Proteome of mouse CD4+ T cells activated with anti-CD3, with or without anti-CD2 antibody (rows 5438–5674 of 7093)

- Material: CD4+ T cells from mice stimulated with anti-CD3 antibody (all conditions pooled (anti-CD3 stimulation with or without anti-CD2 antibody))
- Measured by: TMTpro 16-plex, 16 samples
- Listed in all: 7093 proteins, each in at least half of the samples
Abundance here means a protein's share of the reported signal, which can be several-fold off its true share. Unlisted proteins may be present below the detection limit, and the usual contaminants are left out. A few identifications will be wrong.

Retinoic acid receptor RXR-beta (Rxrb) [P28704]: 15 ppm; Cyclin-dependent kinases regulatory subunit 1 (Cks1b) [P61025]: 15 ppm; Trichoplein keratin filament-binding protein (Tchp) [Q3TVW5]: 15 ppm; Little elongation complex subunit 1 (Ice1) [E9Q286]: 15 ppm; Zinc finger protein 871 (Zfp871) [Q80XN4]: 15 ppm; E3 ubiquitin-protein ligase RNF169 (Rnf169) [E9Q7F2]: 15 ppm; Guanine nucleotide exchange protein SMCR8 (Smcr8) [Q3UMB5]: 15 ppm; Actin-related protein 6 (Actr6) [Q9D864]: 15 ppm; Intermediate conductance calcium-activated potassium channel protein 4 (Kcnn4) [O89109]: 15 ppm; SH3 domain-binding protein 5 (Sh3bp5) [Q9Z131]: 15 ppm; Zinc finger CCCH domain-containing protein 3 (Zc3h3) [Q8CHP0]: 15 ppm; InaD-like protein (Patj) [Q63ZW7]: 15 ppm; Alpha-1,6-mannosyl-glycoprotein 2-beta-N-acetylglucosaminyltransferase (Mgat2) [Q921V5]: 15 ppm.
Ubiquitin-like protein 7 (Ubl7) [Q91W67]: 15 ppm; Metalloproteinase inhibitor 3 (Timp3) [P39876]: 15 ppm; N-lysine methyltransferase SMYD2 (Smyd2) [Q8R5A0]: 15 ppm; Fos-related antigen 2 (Fosl2) [P47930]: 15 ppm; PDZ domain-containing protein GIPC1 (Gipc1) [Q9Z0G0]: 15 ppm; Ubiquinol-cytochrome c reductase complex assembly factor 2 (Uqcc2) [Q9CQY6]: 15 ppm; OTU domain-containing protein 5 (Otud5) [Q3U2S4]: 15 ppm; COX assembly mitochondrial protein homolog (Cmc1) [Q9CPZ8]: 15 ppm; Cell cycle checkpoint control protein RAD9A (Rad9a) [Q9Z0F6]: 15 ppm; ADP-ribosylation factor-like protein 2-binding protein (Arl2bp) [Q9D385]: 15 ppm; Cysteine sulfinic acid decarboxylase (Csad) [Q9DBE0]: 15 ppm; DExD/H box helicase 60 (Ddx60) [G3X9F7]: 15 ppm; Ligand-dependent nuclear receptor-interacting factor 1 (Lrif1) [Q8CDD9]: 15 ppm.
Bridge-like lipid transfer protein family member 2 (Bltp2) [Q5SYL3]: 15 ppm; AN1-type zinc finger protein 2B (Zfand2b) [Q91X58]: 15 ppm; Maestro heat-like repeat-containing protein family member 1 (Mroh1) [E0CZ22]: 15 ppm; Toll-like receptor 9 (Tlr9) [Q9EQU3]: 15 ppm; Keratin, type I cytoskeletal 19 (Krt19) [P19001]: 15 ppm; Vacuolar protein sorting-associated protein 26C (Vps26c) [O35075]: 15 ppm; Predicted gene, 56451 (Gm56451) [A0A338P6I9]: 15 ppm; Guanine nucleotide exchange factor subunit RIC1 (Ric1) [Q69ZJ7]: 15 ppm; Large ribosomal subunit protein bL32m (Mrpl32) [Q9DCI9]: 15 ppm; Cofilin-2 (Cfl2) [P45591]: 15 ppm; 2'-5'-oligoadenylate synthase 3 (Oas3) [Q8VI93]: 15 ppm; Myeloid/lymphoid or mixed-lineage leukemia; translocated to, 6 (Mllt6) [B1AR09]: 15 ppm; Mediator of RNA polymerase II transcription subunit 21 (Med21) [Q9CQ39]: 15 ppm.
Aldehyde dehydrogenase family 3 member B1 (Aldh3b1) [Q80VQ0]: 15 ppm; Stefin-3 (Stfa3) [P35173]: 15 ppm; AT-rich interactive domain-containing protein 3B (Arid3b) [Q9Z1N7]: 15 ppm; Protein O-mannosyl-transferase TMEM260 (Tmem260) [Q8BMD6]: 15 ppm; Large ribosomal subunit protein uL14m (Mrpl14) [Q9D1I6]: 15 ppm; Large ribosomal subunit protein bL21m (Mrpl21) [Q9D1N9]: 15 ppm; Diphthine--ammonia ligase (Dph6) [Q9CQ28]: 15 ppm; Interferon regulatory factor 1 (Irf1) [P15314]: 15 ppm; Tubulin alpha-8 chain (Tuba8) [Q9JJZ2]: 15 ppm; Unconventional myosin-XVI (Myo16) [Q5DU14]: 15 ppm; GATA zinc finger domain-containing protein 1 (Gatad1) [Q920S3]: 15 ppm; RIKEN cDNA 2700097O09 gene (2700097O09Rik) [Q6PGK3]: 15 ppm; CST complex subunit TEN1 (Ten1) [Q9D7K2]: 15 ppm.
Fc receptor-like A (Fcrla) [Q920A9]: 15 ppm; DNA-directed RNA polymerase II subunit GRINL1A (Polr2m) [Q6P6I6]: 15 ppm; CMP-sialic acid transporter (Slc35a1) [Q61420]: 15 ppm; Coiled-coil domain-containing protein 97 (Ccdc97) [Q9DBT3]: 15 ppm; Optineurin (Optn) [Q8K3K8]: 15 ppm; Beta-2-syntrophin (Sntb2) [Q61235]: 15 ppm; Zinc transporter ZIP11 (Slc39a11) [Q8BWY7]: 15 ppm; Cyclic AMP-dependent transcription factor ATF-1 (Atf1) [P81269]: 15 ppm; Paired box protein Pax-5 (Pax5) [Q02650]: 15 ppm; Myotubularin (Mtm1) [Q9Z2C5]: 15 ppm; Short transient receptor potential channel 5 (Trpc5/Trpc4) [Q9QX29]: 15 ppm; ADP-ribosylation factor-related protein 1 (Arfrp1) [Q8BXL7]: 15 ppm; Pleckstrin homology domain-containing family G member 2 (Plekhg2) [Q6KAU7]: 15 ppm.
Protein disulfide isomerase Creld1 (Creld1) [Q91XD7]: 15 ppm; Diphosphoinositol polyphosphate phosphohydrolase 1 (Nudt3) [Q9JI46]: 15 ppm; Max-binding protein MNT (Mnt) [O08789]: 15 ppm; ADP-ribosylation factor-binding protein GGA3 (Gga3) [Q8BMI3]: 15 ppm; Exonuclease 3'-5' domain-containing protein 2 (Exd2) [Q8VEG4]: 15 ppm; Autophagy-related protein 2 homolog A (Atg2a) [Q6P4T0]: 15 ppm; Ubiquitin carboxyl-terminal hydrolase BAP1 (Bap1) [Q99PU7]: 15 ppm; Period circadian protein homolog 1 (Per1) [O35973]: 15 ppm; HCLS1-binding protein 3 (Hs1bp3) [Q3TC93]: 15 ppm; Protein dpy-30 homolog (Dpy30) [Q99LT0]: 15 ppm; Protein tyrosine phosphatase receptor type C-associated protein (Ptprcap) [Q64697]: 15 ppm; Serine/threonine-protein kinase TAO2 (Taok2) [Q6ZQ29]: 14 ppm; Centrosomal protein of 41 kDa (Cep41) [Q99NF3]: 14 ppm.
BH3-interacting domain death agonist (Bid) [P70444]: 14 ppm; Lipoma-preferred partner homolog (Lpp) [Q8BFW7]: 14 ppm; Ras-related protein Rab-3D (Rab3d) [P35276]: 14 ppm; Vacuolar fusion protein MON1 homolog A (Mon1a) [Q6PDG8]: 14 ppm; Tumor necrosis factor receptor superfamily member 6 (Fas) [P25446]: 14 ppm; Kinetochore protein Spc25 (Spc25) [Q3UA16]: 14 ppm; Transmembrane protein 131-like (Tmem131l) [Q3U3D7]: 14 ppm; Metallothionein-2 (Mt2/Mt1) [P02798]: 14 ppm; Ubinuclein-2 (Ubn2) [Q80WC1]: 14 ppm; Apolipoprotein B receptor (Apobr) [Q8VBT6]: 14 ppm; Selenocysteine insertion sequence-binding protein 2 (Secisbp2) [Q3U1C4]: 14 ppm; Hamartin (Tsc1) [Q9EP53]: 14 ppm; GPI alpha-1,4-mannosyltransferase I, stabilizing subunit (Pigx) [Q99LV7]: 14 ppm.
Acyl-CoA-binding domain-containing protein 5 (Acbd5) [Q5XG73]: 14 ppm; GATOR2 complex protein WDR24 (Wdr24) [Q8CFJ9]: 14 ppm; Required for meiotic nuclear division protein 1 homolog (Rmnd1) [Q8CI78]: 14 ppm; Cytotoxic T-lymphocyte protein 4 (Ctla4) [P09793]: 14 ppm; NADH dehydrogenase [ubiquinone] iron-sulfur protein 5 (Ndufs5) [Q99LY9]: 14 ppm; Protein arginine N-methyltransferase 6 (Prmt6) [Q6NZB1]: 14 ppm; Phosphatidylglycerophosphatase and protein-tyrosine phosphatase 1 (Ptpmt1) [Q66GT5]: 14 ppm; Forkhead box protein O3 (Foxo3) [Q9WVH4]: 14 ppm; Cytohesin-2 (Cyth2) [P63034]: 14 ppm; Protein SSXT (Ss18) [Q62280]: 14 ppm; Mitochondrial import inner membrane translocase subunit Tim29 (Timm29) [Q8BGX2]: 14 ppm; RNA-binding region-containing protein 3 (Rnpc3) [Q3UZ01]: 14 ppm; E3 ubiquitin-protein ligase CHFR (Chfr) [Q810L3]: 14 ppm.
TNF receptor-associated factor 3 (Traf3) [Q60803]: 14 ppm; Arf-GAP with Rho-GAP domain, ANK repeat and PH domain-containing protein 2 (Arap2) [Q8BZ05]: 14 ppm; [Pyruvate dehydrogenase (acetyl-transferring)] kinase isozyme 2, mitochondrial (Pdk2) [Q9JK42]: 14 ppm; Lysine-specific demethylase 4A (Kdm4a) [Q8BW72]: 14 ppm; E3 SUMO-protein ligase EGR2 (Egr2) [P08152]: 14 ppm; Ceramide synthase 5 (Cers5) [Q9D6K9]: 14 ppm; Protein IMPACT (Impact) [O55091]: 14 ppm; Receptor-type tyrosine-protein phosphatase eta (Ptprj) [Q64455]: 14 ppm; Transcription initiation factor TFIID subunit 12 (Taf12) [Q8VE65]: 14 ppm; E3 ubiquitin-protein ligase RNF115 (Rnf115) [Q9D0C1]: 14 ppm; Cytoskeleton-associated protein 2 (Ckap2) [Q3V1H1]: 14 ppm; CDK2-associated and cullin domain-containing protein 1 (Cacul1) [Q8R0X2]: 14 ppm; Protein RUFY3 (Rufy3) [Q9D394]: 14 ppm.
Atrophin-1 (Atn1) [O35126]: 14 ppm; Surfeit locus protein 2 (Surf2) [P09926]: 14 ppm; 1,5-anhydro-D-fructose reductase (Akr1e2) [Q9DCT1]: 14 ppm; Glutamyl-tRNA(Gln) amidotransferase subunit B, mitochondrial (Gatb) [Q99JT1]: 14 ppm; Cordon-bleu protein-like 1 (Cobll1) [Q3UMF0]: 14 ppm; Dicarboxylate carrier UCP2 (Ucp2) [P70406]: 14 ppm; Rhomboid-related protein 4 (Rhbdd1) [Q8BHC7]: 14 ppm; Adenosine 3'-phospho 5'-phosphosulfate transporter 1 (Slc35b2) [Q91ZN5]: 14 ppm; Forkhead box protein J2 (Foxj2) [Q9ES18]: 14 ppm; Syntaxin-16 (Stx16) [Q8BVI5]: 14 ppm; Kelch-like protein 42 (Klhl42) [Q8BFQ9]: 14 ppm; Protein phosphatase 1 regulatory subunit 14B (Ppp1r14b) [Q62084]: 14 ppm; Docking protein 3 (Dok3) [Q9QZK7]: 14 ppm.
Zinc finger protein 318 (Znf318) [Q99PP2]: 14 ppm; Adaptin ear-binding coat-associated protein 1 (Necap1) [Q9CR95]: 14 ppm; F-box only protein 7 (Fbxo7) [Q3U7U3]: 14 ppm; Complement decay-accelerating factor, GPI-anchored (Cd55) [Q61475]: 14 ppm; UPF0489 protein C5orf22 homolog (Q8BGC1): 14 ppm; F-BAR and double SH3 domains protein 1 (Fchsd1) [Q6PFY1]: 14 ppm; Chitobiosyldiphosphodolichol beta-mannosyltransferase (Alg1) [Q921Q3]: 14 ppm; 2'-5'-oligoadenylate synthase-like protein 1 (Oasl1) [Q8VI94]: 14 ppm; Adenosine 5'-monophosphoramidase HINT3 (Hint3) [Q9CPS6]: 14 ppm; DNA-directed RNA polymerase II subunit RPB9 (Polr2i) [P60898]: 14 ppm; TATA box-binding protein-associated factor RNA polymerase I subunit B (Taf1b) [P97358]: 14 ppm; Protein MCM10 homolog (Mcm10) [Q0VBD2]: 14 ppm; Mitochondrial coenzyme A transporter SLC25A42 (Slc25a42) [Q8R0Y8]: 14 ppm.
Rab-like protein 6 (Rabl6) [Q5U3K5]: 14 ppm; Pleckstrin homology domain-containing family O member 1 (Plekho1) [Q9JIY0]: 14 ppm; FXYD domain-containing ion transport regulator 5 (Fxyd5) [P97808]: 14 ppm; Sorting nexin-15 (Snx15) [Q91WE1]: 14 ppm; Ribosomal protein S6 kinase beta-1 (Rps6kb1) [Q8BSK8]: 14 ppm; Cell division cycle-associated protein 7 (Cdca7) [Q9D0M2]: 14 ppm; Proteasome assembly chaperone 3 (Psmg3) [Q9CZH3]: 14 ppm; F-box only protein 50 (Nccrp1) [G3X9C2]: 14 ppm; Serine/threonine-protein kinase D3 (Prkd3) [Q8K1Y2]: 13 ppm; Poliovirus receptor (Pvr) [Q8K094]: 13 ppm; Cathepsin F (Ctsf) [Q9R013]: 13 ppm; POU domain, class 2, transcription factor 2 (Pou2f2) [Q00196]: 13 ppm; Aldo-keto reductase family 1 member C18 (Akr1c18) [Q8K023]: 13 ppm.
Guided entry of tail-anchored proteins factor CAMLG (Camlg) [P49070]: 13 ppm; MAGUK p55 subfamily member 7 (Mpp7) [Q8BVD5]: 13 ppm; BLOC-1-related complex subunit 6 (Borcs6) [Q9D6W8]: 13 ppm; RING1 and YY1-binding protein (Rybp) [Q8CCI5]: 13 ppm; Protein tyrosine phosphatase, receptor type, f polypeptide (PTPRF),-interacting protein (liprin), alpha 4 (Ppfia4) [A0A087WPM2]: 13 ppm; Alpha/beta hydrolase domain-containing protein 17B (Abhd17b) [Q7M759]: 13 ppm; Centrosomal protein of 162 kDa (Cep162) [Q6ZQ06]: 13 ppm; YEATS domain-containing protein 2 (Yeats2) [Q3TUF7]: 13 ppm; Serine protease inhibitor A3K (Serpina3k) [P07759]: 13 ppm; Kelch repeat and BTB domain-containing protein 4 (Kbtbd4) [Q8R179]: 13 ppm; Transcription termination factor 3, mitochondrial (Mterf3) [Q8R3J4]: 13 ppm; Zinc finger protein 24 (Znf24) [Q91VN1]: 13 ppm; Serine/threonine-protein kinase ATR (Atr) [Q9JKK8]: 13 ppm.
Splicing factor 3B subunit 5 (Sf3b5) [Q923D4]: 13 ppm; RE1-silencing transcription factor (Rest) [Q8VIG1]: 13 ppm; E3 ubiquitin-protein ligase TRIM35 (Trim35) [Q8C006]: 13 ppm; Upstream stimulatory factor 2 (Usf2) [Q64705]: 13 ppm; Gem-associated protein 6 (Gemin6) [Q9CX53]: 13 ppm; Merlin (Nf2) [P46662]: 13 ppm; Motile sperm domain-containing protein 2 (Mospd2) [Q9CWP6]: 13 ppm; P2X purinoceptor 7 (P2rx7) [Q9Z1M0]: 13 ppm; Collagen alpha-6(VI) chain (Col6a6) [Q8C6K9]: 13 ppm; UPF0449 protein C19orf25 homolog (Q9D7E4): 13 ppm; Programmed cell death protein 2-like (Pdcd2l) [Q8C5N5]: 13 ppm; Forkhead box protein N3 (Foxn3) [Q499D0]: 13 ppm; Alpha-2,8-sialyltransferase 8F (St8sia6) [Q8K4T1]: 13 ppm.
B-cell lymphoma 3 protein homolog (Bcl3) [Q9Z2F6]: 13 ppm; Zinc finger protein 687 (Znf687) [Q9D2D7]: 13 ppm; Arginine-glutamic acid dipeptide repeats protein (Rere) [Q80TZ9]: 13 ppm; Neurogenic locus notch homolog protein 2 (Notch2) [O35516]: 13 ppm; Large ribosomal subunit protein mL54 (Mrpl54) [Q9CPW3]: 13 ppm; Ashwin (Q922M7): 13 ppm; Baculoviral IAP repeat-containing protein 5 (Birc5) [O70201]: 13 ppm; Eukaryotic translation initiation factor 4E type 3 (Eif4e3) [Q9DBB5]: 13 ppm; Nck-associated protein 5-like (Nckap5l) [Q6GQX2]: 13 ppm; Solute carrier family 35 member E1 (Slc35e1) [Q8CD26]: 13 ppm; E3 ubiquitin-protein ligase RNF123 (Rnf123) [Q5XPI3]: 13 ppm; Choline-phosphate cytidylyltransferase A (Pcyt1a) [P49586]: 13 ppm; INO80 complex subunit D (Ino80d) [Q66JY2]: 13 ppm.
Guanine nucleotide-binding protein subunit beta-4 (Gnb4) [P29387]: 13 ppm; Integrator complex subunit 6-like (Ints6l) [Q8BND4]: 13 ppm; Protein wntless homolog (Wls) [Q6DID7]: 13 ppm; Genetic suppressor element 1 (Gse1) [Q3U3C9]: 13 ppm; Signal-induced proliferation-associated 1-like protein 1 (Sipa1l1) [Q8C0T5]: 13 ppm; Transmembrane protein 201 (Tmem201) [A2A8U2]: 13 ppm; KICSTOR complex protein SZT2 (Szt2) [A2A9C3]: 13 ppm; Distal membrane-arm assembly complex protein 2 (Dmac2) [Q9D7K5]: 13 ppm; Cell division cycle protein 20 homolog (Cdc20) [Q9JJ66]: 13 ppm; Protein lin-9 homolog (Lin9) [Q8C735]: 13 ppm; Histone deacetylase 8 (Hdac8) [Q8VH37]: 13 ppm; Atypical kinase COQ8A, mitochondrial (Coq8a) [Q60936]: 13 ppm; Coiled-coil domain containing 71 like (Ccdc71l) [E9Q4T4]: 13 ppm.
Ras and Rab interactor-like protein (Rinl) [Q80UW3]: 13 ppm; G1/S-specific cyclin-E1 (Ccne1) [Q61457]: 13 ppm; Periplakin (Ppl) [Q9R269]: 13 ppm; Gamma-tubulin complex component 6 (Tubgcp6) [G5E8P0]: 13 ppm; TATA box-binding protein-associated factor RNA polymerase I subunit C (Taf1c) [Q6PDZ2]: 13 ppm; SKA complex subunit 2 (Ska2) [Q9CR46]: 13 ppm; H/ACA ribonucleoprotein complex non-core subunit NAF1 (Naf1) [Q3UMQ8]: 13 ppm; Cullin-associated NEDD8-dissociated protein 2 (Cand2) [Q6ZQ73]: 13 ppm; Golgi integral membrane protein 4 (Golim4) [Q8BXA1]: 13 ppm; Adenylate cyclase type 7 (Adcy7) [P51829]: 13 ppm; Proton-coupled zinc antiporter SLC30A1 (Slc30a1) [Q60738]: 13 ppm; Integral membrane protein GPR180 (Gpr180) [Q8BPS4]: 13 ppm; Endoplasmic reticulum-Golgi intermediate compartment protein 2 (Ergic2) [Q9CR89]: 13 ppm.
Sestrin-3 (Sesn3) [Q9CYP7]: 13 ppm; Thiamine-triphosphatase (Thtpa) [Q8JZL3]: 13 ppm; Peroxisomal ATPase PEX1 (Pex1) [Q5BL07]: 13 ppm; Gamma-tubulin complex component 4 (Tubgcp4) [Q9D4F8]: 13 ppm; 6-phosphofructo-2-kinase/fructose-2,6-bisphosphatase 4 (Pfkfb4) [Q6DTY7]: 13 ppm; Testis-specific Y-encoded-like protein 1 (Tspyl1) [O88852]: 13 ppm; Solute carrier family 12 member 4 (Slc12a4/Slc12a5) [Q9JIS8]: 13 ppm; Baculoviral IAP repeat-containing protein 3 (Birc3) [O08863]: 13 ppm; Guanine nucleotide exchange factor VAV2 (Vav2) [Q60992]: 13 ppm; tRNA wybutosine-synthesizing protein 5 (Tyw5) [A2RSX7]: 13 ppm; Centrobin (Cntrob) [Q8CB62]: 13 ppm; Zinc finger protein 263 (Znf263) [Q8CF60]: 13 ppm; ER membrane protein complex subunit 6 (Emc6) [Q9CQW0]: 13 ppm.
Sortilin-related receptor (Sorl1) [O88307]: 13 ppm; Phosphatidylinositol 3-kinase regulatory subunit beta (Pik3r2) [O08908]: 13 ppm; tRNA (cytidine(32)/guanosine(34)-2'-O)-methyltransferase (Ftsj1) [Q8CBC7]: 13 ppm.